Xenopus tropicalis eps8l2 – EPS8-like 2 [A0A6I8SGA2]

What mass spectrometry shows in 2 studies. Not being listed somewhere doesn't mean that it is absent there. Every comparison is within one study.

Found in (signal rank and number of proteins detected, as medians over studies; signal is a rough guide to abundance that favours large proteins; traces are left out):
toe tip with claw: rank 1200 of 2100 (1 study)
toe tip: rank 1400 of 2300 (1 study)

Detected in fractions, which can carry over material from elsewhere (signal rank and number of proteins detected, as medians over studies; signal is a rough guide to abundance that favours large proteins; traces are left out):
skin, stratum corneum: rank 150 of 1200 (1 study)